## Protease A inhibitor 3 (PAI3) in Saccharomyces cerevisiae

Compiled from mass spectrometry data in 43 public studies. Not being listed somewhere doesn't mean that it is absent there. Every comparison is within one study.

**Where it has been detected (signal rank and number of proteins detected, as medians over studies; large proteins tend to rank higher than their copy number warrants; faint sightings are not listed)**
• colonies | no. 820 of 2500 (1 study)
• meiotic cells | no. 860 of 2600 (1 study)
• cultured cells | no. 990 of 3400 (32 studies, middle half 610 to 1400)

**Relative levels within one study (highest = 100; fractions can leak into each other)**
• fractions of cultured cells: 50 kDa filter retentate 100, 100 kDa filter retentate 40, 30 kDa filter retentate 25

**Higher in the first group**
• wild-type Saccharomyces cerevisiae cells grown in SCD medium | tunicamycin (4 h) vs untreated, in rpn4 deletion cells | 3.8x (n=4)
• Saccharomyces cerevisiae cells grown in synthetic complete glucose medium | ups1Δ vs wild type | 5x (n=4)
• W303 Saccharomyces cerevisiae cells synchronized in G1 with alpha factor and released | nocodazole mitotic arrest (90 min) vs early S-phase (30 min) after release from G1 | 1.5x (n=3)
• Saccharomyces cerevisiae BY4741 cells | 2 h glycerol at 37°C vs glucose, wild type | 4.4x (n=4)
• clarified lysate of Saccharomyces cerevisiae BY4742 cells from log-phase culture | desiccated and rehydrated soluble fraction vs total lysate | 2.4x (n=3)
• whole cells of Saccharomyces cerevisiae strain BY4741 | oleate vs glucose as carbon source | 1.7x (n=4)
• haploid Saccharomyces cerevisiae cells grown in SCD medium | glucose starvation in SC medium for 20 h vs exponential growth in glucose medium | 5.5x (n=4)
• haploid Saccharomyces cerevisiae cells grown in SCD medium | prior heat shock vs no heat shock, 1 h glucose starvation | 6.4x (n=4)
• haploid Saccharomyces cerevisiae cells grown in SCD medium | prior heat shock vs no heat shock, 20 h glucose starvation | 3.4x (n=4)
• haploid Saccharomyces cerevisiae cells grown in SCD medium | prior heat shock vs no heat shock, 1 h glucose starvation with antimycin A | 2.5x (n=4)
• haploid Saccharomyces cerevisiae cells grown in SCD medium | prior heat shock vs no heat shock, 20 h glucose starvation with antimycin A | 3x (n=4)

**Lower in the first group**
• glucose-limited chemostat cultures of Saccharomyces cerevisiae CEN.PK113-7D | two-compartment scale-down system with glucose gradients vs single well-mixed chemostat | 1.9x (n=18)
• Saccharomyces cerevisiae cells | 2 h recovery vs YPE growth, wild type | 2x (n=3)
• Saccharomyces cerevisiae cells grown on synthetic minimal glucose medium for 24 h | PMR1 deletion vs wild type | 2.7x (n=3)
• Saccharomyces cerevisiae W303-derived yeast cells | pho81 deletion vs wild type, both under phosphate starvation | 2.3x (n=3)
• Saccharomyces cerevisiae W303-derived yeast cells | atg13 pho81 double deletion vs wild type, both under phosphate starvation | 3x (n=3)
• Saccharomyces cerevisiae W303-derived yeast cells | atg13 deletion vs wild type, both under nitrogen starvation | 2.5x (n=3)
• Saccharomyces cerevisiae W303-derived yeast cells | atg13 pho81 double deletion vs wild type, both under nitrogen starvation | quantified only in WT N-starved (n=3)
• haploid Saccharomyces cerevisiae cells grown in SCD medium | antimycin A vs no antimycin A, 20 h glucose starvation | 8.4x (n=4)

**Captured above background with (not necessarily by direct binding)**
• anti-GFP pull-downs from Saccharomyces cerevisiae rho0 cells lacking mitochondrial DNA grown in galactose medium | Hsp78-GFP pull-down vs control pull-down, both in rho0 cells | quantified only in rho0 Hsp78-GFP (n=4)

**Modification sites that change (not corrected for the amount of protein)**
• S15 phosphorylation (P01094): Saccharomyces cerevisiae cells grown in SD medium | 8 days of starvation vs exponential growth, both untreated | quantified only in day 8 untreated (n=3)
• S35 phosphorylation (P01094): Saccharomyces cerevisiae wild-type cells grown in synthetic dextrose complete medium | nitrogen starvation vs exponential growth, wild type | 1.5x higher (n=6)
• S48 phosphorylation (P01094): Saccharomyces cerevisiae cells grown in SD medium | 8 days of starvation vs exponential growth, both untreated | quantified only in day 8 untreated (n=3)